**Staphylococcus aureus ipdC (Alpha-keto-acid decarboxylase)**

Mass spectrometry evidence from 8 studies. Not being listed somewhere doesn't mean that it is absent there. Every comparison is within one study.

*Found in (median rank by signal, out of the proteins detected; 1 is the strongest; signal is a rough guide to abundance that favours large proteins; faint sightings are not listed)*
• cultured cells  rank 360 of 1400 (7 studies, 160 to 660)

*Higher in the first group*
• Staphylococcus aureus strain BPH2819 cultured cells; pooled human serum (2 h) vs RPMI 1640 medium (2 h): 1.6× (n=6)
• Staphylococcus aureus Newman cells recovered from titanium discs after 24 h; nanopillar surface NW-850-5 vs smooth titanium control surface: 1.5× (n=3)
• S. aureus Newman cultured in TSB; crizotinib (0.5x MIC, 1 h) vs untreated: 8.3× (n=3)
• S. aureus Newman cultured in TSB; crizotinib (0.5x MIC, 2 h) vs untreated: 9× (n=3)
• cells of Staphylococcus aureus USA300 LAC grown in TSB; 6 h vs 3 h of growth: 1.8× (n=4)
• cells of Staphylococcus aureus USA300 LAC grown in TSB; 16 h vs 3 h of growth: 1.7× (n=4)
• secreted proteins from Staphylococcus aureus USA300 LAC cultures grown in TSB; 6 h vs 3 h of growth: 1.8× (n=4)
• secreted proteins from Staphylococcus aureus USA300 LAC cultures grown in TSB; 16 h vs 3 h of growth: 2× (n=4)

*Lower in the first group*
• Staphylococcus aureus USA300 LAC wild-type cells grown in TSB; 500 µM 2,2-dipyridyl (6 h) vs untreated: 1.5× (n=3)